== Proteins co-immunoprecipitating with FLAG-tagged wild-type connexin 32 from human HEK293T cells ==

Human HEK293T cells were transiently transfected with FLAG-tagged wild-type connexin 32 (Cx32, gene GJB1), lysed in mild digitonin buffer, and immunoprecipitated with an anti-FLAG antibody or a matched rabbit IgG isotype control. Cx32 is a four-pass transmembrane protein that assembles into hexameric connexons and gap junctions, and point mutations in it cause X-linked Charcot–Marie–Tooth disease. The comparison picks out proteins that co-purify specifically with the tagged connexin.

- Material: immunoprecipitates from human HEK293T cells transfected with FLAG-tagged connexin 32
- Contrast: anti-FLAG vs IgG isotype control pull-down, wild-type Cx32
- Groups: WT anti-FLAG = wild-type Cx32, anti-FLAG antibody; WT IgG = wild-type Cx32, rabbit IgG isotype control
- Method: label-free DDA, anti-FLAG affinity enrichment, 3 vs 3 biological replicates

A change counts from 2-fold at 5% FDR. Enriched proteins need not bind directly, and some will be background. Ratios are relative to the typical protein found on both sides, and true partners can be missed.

Of 2524 proteins compared, 2 were enriched.

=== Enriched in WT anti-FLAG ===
- GJB1, Gap junction beta-1 protein | 800-fold, 3/3 agree
- CANX, Calnexin | 19-fold, 3/3 agree

The strongest signal is the bait itself, connexin 32, which is overexpressed from a plasmid. Calnexin, an ER membrane lectin chaperone, co-purifies with it even though Cx32 carries no N-glycans, pointing to glycan-independent recognition by this chaperone.